**Fibrillin-1 (FBN1) in Homo sapiens (entries 1 to 222 of 667)**

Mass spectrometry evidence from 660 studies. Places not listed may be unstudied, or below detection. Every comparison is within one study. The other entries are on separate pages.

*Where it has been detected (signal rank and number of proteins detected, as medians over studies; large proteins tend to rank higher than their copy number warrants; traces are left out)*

  gastric tumor stroma | no. 2 of 1500 (1 study)
  pancreatic tumor stroma | no. 4 of 1900 (1 study)
  myospheres | no. 5 of 2500 (1 study)
  pancreatic neuroendocrine neoplasm | no. 13 of 7000 (1 study)
  tumor | no. 14 of 6200 (1 study)
  iris | no. 10 of 2800 (1 study)
  cartilage chondrocytes | no. 12 of 3100 (1 study)
  epiretinal membrane | no. 8 of 1200 (1 study)
  retinal pigment epithelium | no. 20 of 7100 (1 study)
  pancreatic tumor | no. 18 of 5100 (4 studies, 9 to 540)
  gastric tumor tissue immune cells | no. 10 of 1600 (1 study)
  synovial membrane | no. 22 of 7000 (1 study)
  temporal artery | no. 18 of 4200 (1 study)
  midbrain organoids | no. 27 of 6300 (1 study)
  thoracic aorta | no. 29 of 6800 (1 study)
  placental villi | no. 21 of 3200 (1 study)
  ovarian carcinoma | no. 25 of 4400 (1 study)
  iPSC-derived retinal pigment epithelium | no. 33 of 7600 (1 study)
  SGBS preadipocytes | no. 20 of 2600 (1 study)
  amnion | no. 19 of 2100 (1 study)
  mammary gland | no. 13 of 950 (1 study)
  sural nerve | no. 13 of 920 (1 study)
  placental villi (Homo sapiens with Zika virus) | no. 25 of 3200 (1 study)
  kidney tubulointerstitium | no. 37 of 6800 (1 study)
  left atrial appendage | no. 21 of 2200 (1 study)
  palmar fascia | no. 6 of 160 (1 study)
  pleura | no. 36 of 5500 (1 study)
  lentoid bodies | no. 46 of 8700 (1 study)
  occipital artery | no. 32 of 4200 (1 study)
  kidney tubules | no. 37 of 5000 (1 study)
  fibroblastic foci | no. 24 of 2000 (2 studies, 15 to 33)
  tubulointerstitium | no. 21 of 1300 (1 study)
  left atrium | no. 48 of 5300 (1 study)
  breast lobules | no. 20 of 900 (1 study)
  right atrial appendage | no. 44 of 3900 (1 study)
  mature scar | no. 27 of 1400 (1 study)
  aortic valve | no. 45 of 3800 (1 study)
  oral squamous cell carcinoma tissue | no. 32 of 1700 (1 study)
  right atrium | no. 56 of 5200 (2 studies, 51 to 62)
  dermis | no. 38 of 1800 (2 studies, 3 to 72)
  lung airway cells | no. 36 of 1500 (1 study)
  colon | no. 56 of 3500 (10 studies, middle half 34 to 170)
  Burkitt lymphoma tumor | no. 66 of 4900 (1 study)
  glomerulus | no. 37 of 1400 (5 studies, 21 to 280)
  anus | no. 51 of 2600 (1 study)
  ovarian tumor | no. 91 of 7300 (3 studies, 79 to 2100)
  pancreatic stroma | no. 48 of 2000 (1 study)
  pancreatic tumor epithelium | no. 64 of 3200 (1 study)
  craniopharyngioma | no. 69 of 3600 (1 study)
  terminal ileum | no. 45 of 1500 (1 study)
  breast | no. 61 of 2600 (5 studies, 31 to 150)
  appendix | no. 54 of 2000 (1 study)
  colon submucosa/wall | no. 67 of 3000 (1 study)
  outer annulus fibrosus | no. 49 of 1500 (1 study)
  arterial media | no. 33 of 670 (1 study)
  transplanted colon organoids | no. 88 of 4700 (1 study)
  skull bone marrow | no. 87 of 4300 (1 study)
  proximal colon | no. 54 of 1600 (1 study)
  articular cartilage deep zone | no. 14 of 99 (1 study)
  articular chondrocytes | no. 89 of 4000 (2 studies, 70 to 110)
  articular cartilage middle zone | no. 15 of 110 (1 study)
  distal colon | no. 58 of 1600 (1 study)
  lung fibroblasts on scaffold | no. 29 of 390 (1 study)
  melanoma | no. 120 of 6100 (2 studies, 110 to 130)
  valve interstitial cells | no. 140 of 7600 (1 study)
  oral squamous cell carcinoma | no. 110 of 4600 (1 study)
  femoral artery | no. 95 of 3600 (1 study)
  olfactory mucosa | no. 91 of 3300 (1 study)
  liver spheroids | no. 120 of 5900 (1 study)
  myocardium | no. 86 of 2800 (1 study)
  thyroid gland | no. 100 of 4000 (3 studies, 72 to 270)
  heart | no. 95 of 2800 (5 studies, 74 to 170)
  ileum | no. 110 of 3500 (1 study)
  adrenal gland | no. 150 of 6300 (3 studies, 37 to 290)
  brown adipocytes | no. 100 of 3100 (1 study)
  esophagus | no. 150 of 5800 (3 studies, 35 to 310)
  ascending colon | no. 97 of 2300 (1 study)
  skin dermal-epidermal junction | no. 62 of 920 (1 study)
  subcutaneous adipose tissue | no. 120 of 3100 (4 studies, 78 to 220)
  inner annulus fibrosus | no. 65 of 970 (1 study)
  HFFF2 cells | no. 170 of 6700 (1 study)
  nasal mucosa | no. 100 of 2400 (2 studies, 88 to 120)
  colon mucosa | no. 130 of 3700 (4 studies, 17 to 240)
  NP/inner annulus fibrosus | no. 67 of 990 (1 study)
  glomeruli | no. 76 of 1200 (4 studies, 19 to 160)
  lung alveoli | no. 92 of 1700 (1 study)
  visceral adipose tissue | no. 110 of 2300 (3 studies, 38 to 370)
  small airway | no. 120 of 2600 (1 study)
  fibroblasts (Homo sapiens with Human betaherpesvirus 5) | no. 190 of 6900 (1 study)
  ARPE-19 cells | no. 220 of 8300 (1 study)
  skull | no. 160 of 4200 (2 studies, 92 to 220)
  trigeminal ganglion | no. 120 of 2300 (1 study)
  articular cartilage superficial zone | no. 27 of 120 (1 study)
  lymph node perfusate | no. 96 of 1500 (1 study)
  3D bone model | no. 150 of 3300 (1 study)
  epithelium overlying fibroblastic foci | no. 130 of 2500 (1 study)
  alveoli | no. 100 of 1400 (1 study)
  urinary bladder | no. 180 of 4600 (1 study)
  medulla-derived Silk-Ovarioids | no. 65 of 580 (1 study)
  gastric tumor tissue | no. 100 of 1500 (1 study)
  interventricular septum | no. 200 of 5400 (1 study)
  adrenal medulla | no. 130 of 2400 (1 study)
  dental pulp | no. 81 of 870 (1 study)
  honeycomb cyst airway | no. 160 of 3500 (1 study)
  intestine | no. 140 of 2400 (2 studies, 120 to 150)
  nucleus pulposus | no. 82 of 830 (1 study)
  aqueous humor | no. 78 of 740 (6 studies, 24 to 160)
  intracranial artery | no. 59 of 420 (1 study)
  fibroblasts (Homo sapiens with Murine respirovirus) | no. 250 of 7300 (1 study)
  vertebra | no. 220 of 5700 (1 study)
  pancreas | no. 180 of 3600 (6 studies, 32 to 640)
  ovary | no. 140 of 2300 (1 study)
  pancreatic islets | no. 210 of 4700 (3 studies, 130 to 2200)
  skin | no. 150 of 2400 (12 studies, middle half 58 to 220)
  lung tumor | no. 220 of 4700 (5 studies, 37 to 730)
  tooth dentine | no. 36 of 120 (1 study)
  sonicate fluid | no. 180 of 2700 (1 study)
  thyroid | no. 150 of 1900 (3 studies, 60 to 920)
  cortex-derived Silk-Ovarioids | no. 91 of 580 (1 study)
  coronary artery | no. 110 of 880 (1 study)
  lens capsule | no. 100 of 680 (2 studies, 65 to 130)
  alveolar type 2 epithelial cells | no. 200 of 2600 (1 study)
  heart left ventricle | no. 230 of 3100 (5 studies, 100 to 620)
  hTERT RPE-1 cells | no. 340 of 7100 (3 studies, 150 to 1400)
  LPS141 cells | no. 330 of 6600 (1 study)
  lung | no. 220 of 2900 (12 studies, middle half 67 to 380)
  prostate | no. 210 of 2500 (4 studies, 170 to 350)
  uterosacral ligament | no. 130 of 870 (1 study)
  tonsil | no. 270 of 3600 (2 studies, 140 to 390)
  pelvis | no. 340 of 5400 (1 study)
  liver metastasis | no. 390 of 7000 (1 study)
  Ewing sarcoma xenograft tumors (Homo sapiens with Mus musculus) | no. 350 of 5600 (1 study)
  paraganglioma | no. 270 of 3500 (1 study)
  annulus fibrosus | no. 47 of 100 (1 study)
  urine | no. 130 of 730 (15 studies, middle half 110 to 250)
  kidney tubular epithelial cells | no. 470 of 9200 (1 study)
  MRC-5 cells | no. 300 of 3600 (2 studies, 26 to 570)
  vertebral bone | no. 94 of 360 (1 study)
  muscle-tendon tissue | no. 280 of 3000 (1 study)
  astrocytes (Homo sapiens with Human immunodeficiency virus 1 with Severe acute respiratory syndrome coronavirus 2) | no. 400 of 5600 (1 study)
  left ventricle myocardium | no. 290 of 2800 (1 study)
  pelvis bone marrow | no. 410 of 5500 (1 study)
  astrocytes (Homo sapiens with Severe acute respiratory syndrome coronavirus 2) | no. 410 of 5600 (1 study)
  carotid artery | no. 200 of 1200 (2 studies, 55 to 350)
  head and neck squamous cell carcinoma tumor | no. 560 of 9200 (1 study)
  colorectal tumor | no. 370 of 4000 (5 studies, 31 to 930)
  breast tumor | no. 340 of 3200 (7 studies, 23 to 660)
  vitreous humor | no. 150 of 640 (3 studies, 99 to 330)
  adipocytes | no. 360 of 3700 (2 studies, 120 to 610)
  dentin | no. 65 of 120 (1 study)
  colorectal adenoma | no. 430 of 5200 (2 studies, 410 to 460)
  vertebra bone marrow | no. 450 of 5400 (1 study)
  left ventricle | no. 440 of 5000 (5 studies, 110 to 540)
  seminal vesicle | no. 270 of 1800 (1 study)
  iPSC-derived cardioids | no. 430 of 4600 (1 study)
  cytotrophoblast progenitor cells | no. 370 of 2900 (1 study)
  endothelial colony forming cells | no. 640 of 8300 (1 study)
  metastatic pancreatic ductal adenocarcinoma tumor | no. 600 of 7000 (1 study)
  lung adenocarcinoma | no. 500 of 4800 (2 studies, 59 to 950)
  prostate tumor xenograft | no. 280 of 1500 (1 study)
  medulloblastoma | no. 650 of 7700 (2 studies, 260 to 1000)
  umbilical artery | no. 170 of 500 (1 study)
  cerebral arteries | no. 160 of 430 (1 study)
  metastatic tumor | no. 360 of 2100 (1 study)
  colon goblet cells | no. 650 of 6800 (1 study)
  amniotic fluid cells | no. 330 of 1800 (3 studies, 300 to 1700)
  meningioma | no. 260 of 1100 (3 studies, 14 to 760)
  bone marrow mesenchymal stromal cells | no. 560 of 4800 (2 studies, 500 to 620)
  HCA2 fibroblasts | no. 370 of 2000 (1 study)
  MRC-5 cells (Homo sapiens with Simian adenovirus Y25 with Severe acute respiratory syndrome coronavirus 2) | no. 650 of 5900 (1 study)
  skeletal muscle fibers | no. 410 of 2300 (6 studies, 300 to 1400)
  kidney | no. 460 of 2800 (8 studies, middle half 170 to 610)
  mesangial cells | no. 740 of 6800 (1 study)
  SK-N-SH cells (Homo sapiens with Severe acute respiratory syndrome coronavirus 2) | no. 620 of 4600 (1 study)
  skeletal muscle | no. 420 of 2100 (17 studies, middle half 200 to 610)
  vertebral bone marrow | no. 260 of 760 (1 study)
  Tig120 fibroblasts | no. 540 of 3500 (1 study)
  foreskin fibroblasts | no. 670 of 5100 (2 studies, 16 to 1300)
  Merkel cell carcinoma xenograft tumor (Homo sapiens with Mus musculus) | no. 970 of 11000 (1 study)
  renal proximal tubular epithelial cells | no. 830 of 7500 (1 study)
  infrarenal aorta | no. 480 of 2300 (1 study)
  exocrine pancreas parenchyma | no. 500 of 2500 (1 study)
  hepatic stellate cells | no. 810 of 6400 (1 study)
  type 2 skeletal muscle fibers | no. 440 of 1900 (1 study)
  colon organoids | no. 900 of 7500 (1 study)
  osteoblasts | no. 880 of 7100 (1 study)
  renal proximal tubular epithelial cells (Homo sapiens with BK polyomavirus) | no. 910 of 7500 (1 study)
  adipose tissue mast cells | no. 580 of 3000 (1 study)
  1BR3-hTERT cells | no. 940 of 7400 (1 study)
  skeletal muscle myotubes | no. 640 of 3400 (2 studies, 140 to 1100)
  BT40 cells | no. 750 of 4600 (1 study)
  cardiac fibroblasts | no. 630 of 3200 (2 studies, 230 to 1000)
  coronary artery smooth muscle cells | no. 680 of 3600 (2 studies, 390 to 960)
  mitral valve | no. 490 of 1900 (2 studies, 7 to 980)
  aortic endothelial cells | no. 1100 of 8600 (1 study)
  medulloblastoma tumor | no. 1100 of 8300 (1 study)
  meninges | no. 620 of 2800 (2 studies, 45 to 1200)
  HFFF-TERT fibroblasts (Homo sapiens with human cytomegalovirus) | no. 910 of 5800 (1 study)
  blood outgrowth endothelial cells | no. 1100 of 8300 (1 study)
  cerebrospinal fluid | no. 390 of 1100 (13 studies, middle half 290 to 450)
  liver endothelial cells | no. 1100 of 8400 (1 study)
  brain endothelial cells | no. 1100 of 8500 (1 study)
  choroid plexus organoids | no. 970 of 6300 (1 study)
  type 1 skeletal muscle fibers | no. 530 of 1900 (1 study)
  bone marrow-derived mesenchymal stromal cells | no. 320 of 650 (1 study)
  jejunal mucosa | no. 990 of 6400 (1 study)
  DKFZ-BT40 cells | no. 930 of 5600 (1 study)
  white matter | no. 1000 of 6900 (1 study)
  blood plasma | no. 360 of 840 (7 studies, 230 to 670)
  articular cartilage | no. 790 of 3800 (2 studies, 200 to 1400)
  abdominal aorta | no. 320 of 600 (1 study)
  soleus muscle | no. 900 of 4700 (2 studies, 620 to 1200)
  cardiac endothelial cells | no. 1200 of 8400 (1 study)
  pericytes (Homo sapiens with Severe acute respiratory syndrome coronavirus 2) | no. 1100 of 6500 (1 study)
  placenta barrier model | no. 1100 of 7000 (1 study)
  iPSC-derived astrocytes | no. 1100 of 6900 (3 studies, 170 to 3000)
  exocrine pancreas | no. 1100 of 6700 (1 study)
  Huh7 xenograft tumor (Homo sapiens with Mus musculus) | no. 930 of 4400 (1 study)
  testicular peritubular cells | no. 730 of 2600 (2 studies, 590 to 860)
  carotid atherosclerotic plaque | no. 810 of 3000 (2 studies, 510 to 1100)
  pericytes (Homo sapiens with Human immunodeficiency virus 1 with Severe acute respiratory syndrome coronavirus 2) | no. 1200 of 6500 (1 study)
  kidney endothelial cells | no. 1400 of 8500 (1 study)